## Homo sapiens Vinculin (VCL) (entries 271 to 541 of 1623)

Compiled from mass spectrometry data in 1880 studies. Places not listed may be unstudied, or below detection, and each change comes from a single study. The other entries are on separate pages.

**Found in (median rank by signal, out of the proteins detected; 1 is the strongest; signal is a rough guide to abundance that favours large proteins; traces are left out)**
- MDA-MB-231 cells: #100 of 4100 (40 studies, middle half 49 to 240)
- cholangiocytes: #140 of 7500 (1 study)
- subcutaneous adipose tissue: #90 of 3100 (4 studies, 35 to 160)
- RERF-LC-KJ cells: #93 of 3300 (1 study)
- HUVEC: #130 of 6000 (7 studies, 24 to 400)
- KURAMOCHI cells: #120 of 5100 (1 study)
- honeycomb cyst airway: #98 of 3500 (1 study)
- monocyte-derived dendritic cells: #76 of 2100 (1 study)
- dermal microvascular endothelial cells: #140 of 6700 (2 studies, 20 to 250)
- A549 cells: #130 of 6200 (31 studies, middle half 64 to 290)
- RCC4 cells: #140 of 6300 (1 study)
- iPSC-derived neural cells: #160 of 8300 (1 study)
- H226 cells: #97 of 3100 (1 study)
- KM12L4a cells: #130 of 5600 (1 study)
- Calu-3 cells (Homo sapiens with Severe acute respiratory syndrome coronavirus 2): #150 of 7400 (4 studies, 10 to 260)
- H1688 cells: #81 of 2200 (1 study)
- lung tumor: #120 of 4700 (5 studies, 43 to 250)
- NCH82 cells: #90 of 2600 (1 study)
- NCM460 cells: #65 of 1300 (1 study)
- PANC-1 and stellate cell co-culture: #84 of 2200 (1 study)
- U-87 MG cells: #130 of 5200 (4 studies, 48 to 930)
- breast cell lines: #87 of 2300 (1 study)
- LNCaP-abl cells: #78 of 1900 (1 study)
- SK-N-SH cells (Homo sapiens with West Nile virus): #100 of 3200 (1 study)
- left ventricle: #130 of 5000 (5 studies, 50 to 210)
- iPSC-derived podocytes: #110 of 3400 (1 study)
- intrahepatic cholangiocarcinoma cell lines: #94 of 2700 (1 study)
- breast: #87 of 2300 (6 studies, 35 to 250)
- urothelial tumoroids: #110 of 3800 (1 study)
- Huh7 cells (Homo sapiens with Severe acute respiratory syndrome coronavirus 2): #140 of 5900 (2 studies, 36 to 250)
- skin-derived mast cells: #120 of 4100 (1 study)
- WM-266-4 cells: #92 of 2500 (1 study)
- RMG-1 cells: #94 of 2500 (1 study)
- U1 cells (Homo sapiens with Human immunodeficiency virus 1): #150 of 6400 (1 study)
- LPS141 cells: #150 of 6600 (1 study)
- organotypic epidermis: #150 of 6700 (1 study)
- U2OS cells: #130 of 4800 (20 studies, middle half 81 to 300)
- lung: #100 of 3100 (11 studies, middle half 62 to 120)
- breast lobules: #57 of 900 (1 study)
- LM3 cells: #140 of 5300 (1 study)
- DKFZ-BT66 cells: #140 of 5700 (1 study)
- Hep3B2.1-7 cells: #160 of 6600 (1 study)
- small airway: #99 of 2600 (1 study)
- ascending colon: #92 of 2300 (1 study)
- Mono-Mac-6 cells: #150 of 6000 (1 study)
- SiHa cells (Homo sapiens with Human papillomavirus type 16): #120 of 3900 (1 study)
- SK-N-SH cells (Homo sapiens with Japanese encephalitis virus): #110 of 3200 (1 study)
- CFPAC-1 cells: #92 of 2200 (2 studies, 61 to 120)
- ReN-derived astrocytes: #95 of 2300 (1 study)
- breast tumor: #110 of 3200 (9 studies, middle half 110 to 360)
- bronchial epithelial cells: #120 of 3700 (3 studies, 100 to 220)
- metastatic pancreatic ductal adenocarcinoma tumor: #170 of 7000 (1 study)
- Caki-1 cells: #94 of 2200 (3 studies, 85 to 130)
- NALM-6 cells: #180 of 8100 (1 study)
- MD55A3 cells: #180 of 7700 (1 study)
- enteroids: #160 of 6300 (1 study)
- SCaBER cells: #150 of 5400 (1 study)
- kidney tubules: #140 of 5000 (1 study)
- liver sinusoidal endothelial cells: #170 of 6800 (1 study)
- SW480 and SW620 cells: #120 of 3700 (1 study)
- meninges: #110 of 2800 (2 studies, 46 to 170)
- menstrual blood-derived mesenchymal stem cells: #73 of 1300 (1 study)
- Calu-3 cells: #180 of 7400 (2 studies, 120 to 240)
- HBEC3-KT cells: #140 of 4600 (1 study)
- seminal vesicle: #89 of 1800 (1 study)
- aortic smooth muscle cells: #150 of 5300 (1 study)
- HFE cells: #86 of 1700 (1 study)
- placenta: #84 of 1600 (3 studies, 40 to 220)
- adrenal medulla: #100 of 2400 (1 study)
- meningioma: #69 of 1100 (3 studies, 39 to 100)
- iPSC-derived cardiomyocytes: #140 of 4600 (8 studies, middle half 90 to 250)
- trophoblast stem cells: #150 of 5200 (2 studies, 20 to 290)
- interventricular septum: #160 of 5400 (1 study)
- cardiac organoids: #160 of 5200 (2 studies, 150 to 160)
- gastric cancer cell lines: #190 of 7500 (1 study)
- lung microvascular endothelial cells: #150 of 4600 (1 study)
- A549-ACE2 cells (Homo sapiens with Severe acute respiratory syndrome coronavirus 2): #160 of 5700 (3 studies, 21 to 260)
- pancreatic cancer cells: #170 of 6300 (3 studies, 150 to 260)
- HLE-B3 cells: #150 of 4600 (1 study)
- HPNE cells: #110 of 2600 (2 studies, 87 to 140)
- Hs 766T cells: #110 of 2400 (2 studies, 88 to 130)
- SK-N-SH cells: #130 of 3300 (1 study)
- nasal epithelium ALI culture (Homo sapiens with Severe acute respiratory syndrome coronavirus 2): #140 of 4300 (1 study)
- pancreatic islets: #150 of 4700 (3 studies, 54 to 530)
- acute myeloid leukemia cells: #140 of 4300 (1 study)
- MO3.13 cells: #96 of 1800 (4 studies, 61 to 320)
- OVCAR-8 cells: #170 of 6000 (3 studies, 34 to 400)
- A549-ACE2 cells: #170 of 5700 (3 studies, 29 to 250)
- mammary gland: #69 of 950 (1 study)
- muscle-tendon tissue: #120 of 3000 (1 study)
- JJN-3 cells: #210 of 8400 (1 study)
- BeWo b30 cells: #140 of 4000 (1 study)
- MDA-MB-436 cells: #93 of 1600 (1 study)
- SaOS-2 cells: #170 of 5400 (2 studies, 150 to 180)
- DU145 cells: #180 of 6200 (2 studies, 82 to 280)
- PNT1A cells: #170 of 5300 (1 study)
- endothelial colony forming cells: #210 of 8300 (1 study)
- NB1 cells: #210 of 8300 (2 studies, 47 to 380)
- chorionic villi: #79 of 1100 (2 studies, 68 to 90)
- A549 cells (Homo sapiens with Influenza A virus): #200 of 7100 (4 studies, 67 to 290)
- medulla-derived Silk-Ovarioids: #57 of 580 (1 study)
- mitral valve: #100 of 1900 (2 studies, 27 to 180)
- neural stem cells: #220 of 8400 (2 studies, 97 to 340)
- KBM-7 cells: #210 of 7500 (1 study)
- cortex-derived Silk-Ovarioids: #58 of 580 (1 study)
- Ewing sarcoma cells: #210 of 7300 (1 study)
- 2102Ep cells: #140 of 3200 (1 study)
- NT2-D1 cells: #170 of 4800 (1 study)
- keratinocytes: #160 of 4100 (6 studies, 140 to 270)
- EGI-1 cells: #190 of 5800 (1 study)
- SF188 cells: #130 of 2800 (1 study)
- pancreatic ductal adenocarcinoma cells: #95 of 1400 (1 study)
- 786-O cells: #100 of 1600 (3 studies, 100 to 150)
- hCMEC/D3 cells: #190 of 5500 (2 studies, 68 to 310)
- left ventricle myocardium: #130 of 2700 (3 studies, 94 to 230)
- nasal epithelium ALI culture: #170 of 4300 (1 study)
- Expi293F cells: #150 of 3400 (1 study)
- UPMD2 cells: #140 of 3200 (1 study)
- 92-1 cells: #140 of 2900 (1 study)
- aortic endothelial cells: #200 of 6100 (2 studies, 59 to 350)
- olfactory mucosa: #150 of 3300 (1 study)
- CD34+ hematopoietic stem/progenitor cells: #220 of 7000 (1 study)
- umbilical vein endothelial cells: #170 of 4100 (6 studies, 40 to 360)
- MKN cells: #120 of 2200 (1 study)
- HT-1080 cells: #190 of 5000 (5 studies, 41 to 430)
- coronary artery endothelial cells: #160 of 3900 (4 studies, 23 to 220)
- ECRF24 cells: #150 of 3300 (1 study)
- SET-2 cells: #200 of 5900 (1 study)
- skin: #110 of 1800 (16 studies, middle half 86 to 230)
- BLM cells: #230 of 7700 (1 study)
- ERα-CALUX cells: #180 of 4700 (1 study)
- sural nerve: #81 of 920 (1 study)
- KG-1a cells: #210 of 6000 (1 study)
- olfactory neuroepithelial cells: #140 of 2900 (1 study)
- iPSC-derived cardiomyocyte differentiation culture: #180 of 4400 (1 study)
- proximal colon: #110 of 1600 (1 study)
- peripheral blood leukemia cells: #200 of 5600 (3 studies, 120 to 440)
- myospheres: #140 of 2500 (1 study)
- differentiated neural progenitor cells: #210 of 5900 (1 study)
- blood outgrowth endothelial cells: #250 of 8300 (1 study)
- Capan-2 cells: #130 of 2400 (3 studies, 130 to 170)
- PL45 cells: #140 of 2500 (1 study)
- stem cell-derived islets: #190 of 4700 (1 study)
- peripheral nerve: #58 of 450 (1 study)
- pancreatic ductal adenocarcinoma xenograft (Homo sapiens with Mus musculus): #140 of 2800 (1 study)
- transplanted colon organoids: #190 of 4700 (1 study)
- dermis: #130 of 2300 (3 studies, 27 to 190)
- blood neutrophils: #160 of 3500 (10 studies, middle half 97 to 220)
- 293T cells: #200 of 5400 (2 studies, 110 to 290)
- NCI-H838 cells: #160 of 3100 (1 study)
- H1792 cells: #150 of 2900 (1 study)
- CD34+ bone marrow cells: #180 of 4100 (1 study)
- N/TERT keratinocytes: #190 of 4700 (1 study)
- HCT116 cells: #200 of 5100 (34 studies, middle half 110 to 390)
- craniopharyngioma: #170 of 3600 (1 study)
- kidney: #150 of 2700 (10 studies, middle half 110 to 170)
- glioma stem cells: #240 of 7000 (3 studies, 130 to 270)
- H4 cells: #200 of 5100 (1 study)
- IGROV1 cells: #200 of 5200 (1 study)
- EBC-1 cells: #200 of 5000 (2 studies, 87 to 310)
- testicular peritubular cells: #140 of 2600 (2 studies, 66 to 220)
- triple-negative breast cancer cells: #140 of 2300 (1 study)
- distal colon: #110 of 1600 (1 study)
- skin epidermis: #44 of 240 (1 study)
- aortic valve: #180 of 3800 (1 study)
- C-33 A cells: #110 of 1400 (1 study)
- KG-1 cells: #220 of 6000 (1 study)
- NIH:OVCAR-3 cells: #200 of 4900 (1 study)
- heart: #140 of 2400 (6 studies, 45 to 220)
- NCI-H1975 cells: #220 of 5500 (2 studies, 180 to 260)
- MDA-MB-435 cells: #130 of 2000 (1 study)
- UMRC-2 cells: #140 of 2400 (1 study)
- DLD-1 cells: #180 of 3800 (9 studies, middle half 97 to 230)
- monocytes: #160 of 2900 (4 studies, 24 to 600)
- MM6 cells: #230 of 5900 (1 study)
- OVSAHO cells: #220 of 5000 (1 study)
- exhaled breath condensate (Homo sapiens with Mycobacterium tuberculosis): #48 of 240 (1 study)
- UPMM3 cells: #180 of 3200 (1 study)
- vertebra: #230 of 5700 (1 study)
- LOUCY cells: #190 of 3600 (1 study)
- intracranial artery: #64 of 420 (1 study)
- prostate cancer cells: #260 of 7100 (3 studies, 68 to 740)
- terminal ileum: #120 of 1500 (1 study)
- bone marrow mesenchymal progenitor cells: #180 of 3500 (1 study)
- cultured cancer cells: #290 of 8300 (1 study)
- pancreas: #190 of 3600 (6 studies, 120 to 300)
- BT40 cells: #220 of 4600 (1 study)
- MNT-1 cells: #240 of 5800 (2 studies, 79 to 400)
- QBI-293 cells: #270 of 7000 (1 study)
- thyroid gland: #200 of 4000 (3 studies, 86 to 280)
- HEK293A cells: #220 of 4400 (1 study)
- myocardium: #170 of 2800 (1 study)
- skull: #210 of 4200 (2 studies, 190 to 240)
- U937 cells: #240 of 5400 (6 studies, 75 to 570)
- KYSE-270 cells: #300 of 8300 (1 study)
- H1299 cells: #280 of 7300 (3 studies, 210 to 480)
- HSMM-C3 cells: #210 of 4100 (1 study)
- BT-20 cells: #260 of 6000 (2 studies, 70 to 450)
- granulosa cells: #210 of 4000 (4 studies, 94 to 350)
- Caki-2 cells: #150 of 2100 (2 studies, 150 to 160)
- liver metastasis: #280 of 7000 (1 study)
- ES-2 cells: #230 of 4800 (1 study)
- HEL92.1.7 cells: #260 of 5800 (1 study)
- glioblastoma: #200 of 3400 (8 studies, middle half 90 to 320)
- bone marrow leukemic blasts: #160 of 2200 (1 study)
- Kasumi-1 cells: #230 of 4500 (3 studies, 71 to 420)
- LNCaP AI cells: #280 of 6700 (1 study)
- colorectal cancer organoids: #230 of 4600 (4 studies, 63 to 460)
- Burkitt lymphoma tumor: #240 of 4900 (1 study)
- HPAF-II cells: #180 of 2700 (3 studies, 150 to 210)
- lung endothelial cells: #320 of 8500 (1 study)
- prostate tumor xenograft: #140 of 1500 (1 study)
- H4 neuroglioma cells: #210 of 3500 (1 study)
- Huh7 cells: #280 of 6500 (14 studies, middle half 230 to 570)
- TT cells: #320 of 8100 (1 study)
- UPMM2 cells: #190 of 3000 (1 study)
- A549-ACE2 cells (Homo sapiens with Severe acute respiratory syndrome-related coronavirus): #270 of 5700 (1 study)
- lymph node: #160 of 2000 (1 study)
- COR-L24 cells: #330 of 8500 (1 study)
- colorectal adenoma: #260 of 5200 (2 studies, 240 to 270)
- brainstem organoids: #200 of 3000 (1 study)
- IMR-90 cells: #310 of 7500 (1 study)
- colon goblet cells: #290 of 6800 (1 study)
- liver endothelial cells: #330 of 8400 (1 study)
- Huh7 cells (Homo sapiens with SARS coronavirus): #290 of 6500 (1 study)
- kidney endothelial cells: #330 of 8500 (1 study)
- HAP1 cells: #300 of 7000 (12 studies, middle half 200 to 470)
- DAOY cells: #280 of 5900 (2 studies, 160 to 400)
- H292 cells: #150 of 1700 (1 study)
- limbal epithelial stem cells: #230 of 4100 (1 study)
- brain endothelial cells: #340 of 8500 (1 study)
- vestibular schwannoma: #84 of 530 (1 study)
- NCI-H2030 cells: #270 of 5600 (2 studies, 260 to 280)
- endometrium: #230 of 4000 (1 study)
- SU-DIPGXIII cells: #190 of 2600 (1 study)
- cardiac endothelial cells: #350 of 8400 (1 study)
- epidermis: #160 of 1900 (5 studies, 100 to 570)
- OV81.2 cells: #330 of 7200 (1 study)
- SW620 cells: #270 of 5000 (6 studies, 56 to 840)
- NCI-H929 cells: #360 of 8500 (1 study)
- adrenal gland: #310 of 6300 (3 studies, 150 to 390)
- myotubes: #190 of 2500 (3 studies, 42 to 470)
- Huh7 cells (Homo sapiens with MERS coronavirus): #320 of 6900 (1 study)
- T-REx-293 cells: #330 of 7100 (2 studies, 170 to 480)
- AC16 cells: #310 of 6500 (2 studies, 300 to 330)
- wound fluid: #110 of 750 (1 study)
- SK-MEL-147 cells: #350 of 8000 (1 study)
- intermediate monocytes: #250 of 4100 (1 study)
- K562 cells: #300 of 5900 (24 studies, middle half 140 to 420)
- arterial media: #100 of 670 (1 study)
- saliva (microbial community with Homo sapiens): #150 of 1400 (1 study)
- monocyte-derived mature dendritic cells: #250 of 3900 (1 study)
- anus: #200 of 2600 (1 study)
- endometrial organoids: #130 of 1100 (1 study)
- SiHa cells: #150 of 1400 (1 study)
- lymph: #64 of 250 (1 study)
- SW1463 cells: #380 of 8600 (1 study)
- tumor interstitial fluid: #150 of 1400 (2 studies, 38 to 260)
- RS4;11 cells: #310 of 5800 (1 study)
- midbrain organoids: #270 of 4400 (2 studies, 86 to 450)
- nasal secretions: #150 of 1400 (1 study)
- HMC3 cells: #370 of 8100 (2 studies, 150 to 580)
- medulloblastoma: #360 of 7700 (2 studies, 300 to 420)
- 3D intestinal model: #140 of 1100 (1 study)
- HEK293 Flp-In cells: #380 of 8400 (1 study)
- CA1 region of hippocampus: #300 of 5300 (1 study)
- MCF7-TR cells: #150 of 1300 (1 study)
- SK-HEP-1 cells: #250 of 3600 (1 study)
- EA.hy926 cells: #370 of 7900 (2 studies, 330 to 410)
- HEK293T cells (Homo sapiens with Human immunodeficiency virus 1): #120 of 800 (1 study)
- iPSC-derived cortical neurons: #310 of 5500 (2 studies, 150 to 470)